**Alanylproline**

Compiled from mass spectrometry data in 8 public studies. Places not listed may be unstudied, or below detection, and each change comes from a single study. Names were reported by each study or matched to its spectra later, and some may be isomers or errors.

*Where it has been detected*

skeletal muscle (Bos taurus): 1 study
saliva (Homo sapiens): 1 study
U2OS cells (Homo sapiens): 1 study
feces (Homo sapiens): 1 study
stomach contents (Mus musculus): 1 study
proximal small intestine contents (Mus musculus): 1 study
mid small intestine contents (Mus musculus): 1 study
distal small intestine contents (Mus musculus): 1 study
cecal contents (Mus musculus): 1 study
colon contents (Mus musculus): 1 study
rumen fluid (Ovis aries): 1 study

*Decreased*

adipogenic vs control medium, both with normal glucose at 21 days, in culture medium from human bone marrow mesenchymal stromal cells: 5× (n=4)
amoxicillin vs vehicle, in luminal contents of the cecum of C57BL/6 mice: 8× (n=6)
amoxicillin vs vehicle, in luminal contents of the colon of C57BL/6 mice: 2.2× (n=5)
grass-fed (pasture-finished) vs grain-fed, in longissimus dorsi muscle (ribeye) of Black Angus cattle: 1.8× (n=8)
AP20187 24 h vs vehicle, ATF4 knockout, in human U2OS osteosarcoma cells with AP20187-dimerizable PERK: 1.9× (n=3)

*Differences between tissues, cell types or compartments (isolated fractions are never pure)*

galea vs brain, day 3 post-infection, in Mus musculus tissue homogenate supernatant: 15× higher (n=5)